## HNRNPH1 – Heterogeneous nuclear ribonucleoprotein H1 in Sus scrofa

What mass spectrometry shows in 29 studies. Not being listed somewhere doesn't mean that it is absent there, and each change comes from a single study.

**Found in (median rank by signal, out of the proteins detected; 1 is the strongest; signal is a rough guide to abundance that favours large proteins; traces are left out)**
pancreatic ductal organoids: rank 120 of 8300 (1 study)
endometrium: rank 100 of 5100 (1 study)
cecum: rank 98 of 3500 (1 study)
proximal colon: rank 100 of 3500 (1 study)
granulosa cells: rank 130 of 3700 (2 studies, 87 to 160)
distal colon: rank 150 of 3200 (1 study)
glomerulus: rank 100 of 1400 (1 study)
airway leukocytes: rank 170 of 2400 (1 study)
jejunum: rank 210 of 3500 (1 study)
ileum: rank 220 of 3300 (1 study)
peripheral blood mononuclear cells: rank 210 of 2800 (1 study)
lung: rank 320 of 4200 (2 studies, 210 to 420)
duodenum: rank 300 of 3500 (1 study)
stomach pylorus: rank 290 of 3000 (1 study)
lung lower lobe: rank 340 of 3200 (1 study)
longissimus dorsi muscle: rank 430 of 5100 (1 study)
lung upper lobe: rank 330 of 2900 (1 study)
pancreas: rank 510 of 6500 (2 studies, 260 to 760)
breast: rank 300 of 2200 (1 study)
right atrium: rank 520 of 5200 (1 study)
right ventricle: rank 520 of 5000 (1 study)
jejunum (Sus scrofa domesticus with Porcine epidemic diarrhea virus): rank 260 of 1300 (1 study)
left atrium: rank 540 of 5200 (1 study)
left ventricle: rank 560 of 5000 (1 study)
jejunum: rank 300 of 1300 (1 study)
liver: rank 690 of 3700 (2 studies, 520 to 860)
cerebral cortex: rank 780 of 4600 (1 study)
artery: rank 560 of 2100 (1 study)
skeletal muscle: rank 690 of 3000 (1 study)
lung: rank 660 of 2800 (2 studies, 560 to 750)
caudate nucleus: rank 890 of 5100 (1 study)
bladder urothelium: rank 300 of 490 (1 study)
heart left ventricle: rank 560 of 1300 (1 study)
small intestine submucosa: rank 650 of 1300 (1 study)
kidney: rank 1200 of 3300 (1 study)
vocal fold: rank 820 of 1600 (1 study)
heart: rank 1100 of 2400 (1 study)
anterior pituitary cells: rank 2900 of 6400 (1 study)

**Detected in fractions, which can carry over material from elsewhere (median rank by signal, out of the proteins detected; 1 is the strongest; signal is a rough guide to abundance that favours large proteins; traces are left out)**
artery, decellularized extracellular matrix: rank 300 of 2400 (1 study)
breast, decellularized extracellular matrix: rank 290 of 1300 (1 study)
liver, microsomes: rank 460 of 1600 (1 study)

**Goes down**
6 months vs 0 months old, large-body Lijiang pigs, in longissimus dorsi muscle of large-body Lijiang pigs: 2.5x (n=3)
6 months vs 0 months old, small-body Lijiang pigs, in longissimus dorsi muscle of small-body Lijiang pigs: 1.7x (n=3)